== SPAC4D7.04c (Dehydrodolichyl diphosphate synthase complex subunit SPAC4D7.04c) in Schizosaccharomyces pombe ==

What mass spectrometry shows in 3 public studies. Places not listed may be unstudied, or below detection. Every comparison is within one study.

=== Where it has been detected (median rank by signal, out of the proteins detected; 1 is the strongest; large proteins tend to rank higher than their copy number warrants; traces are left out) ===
• cultured cells | #1700 of 3000 (2 studies, 1500 to 1900)

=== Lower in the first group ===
• Schizosaccharomyces pombe whole-cell lysates; phosphate-free medium for 8 h vs before starvation: 1.4x
• Schizosaccharomyces pombe whole-cell lysates; phosphate-free medium for 12 h vs before starvation: 1.5x
• Schizosaccharomyces pombe whole-cell lysates; phosphate-free medium for 24 h vs before starvation: 1.5x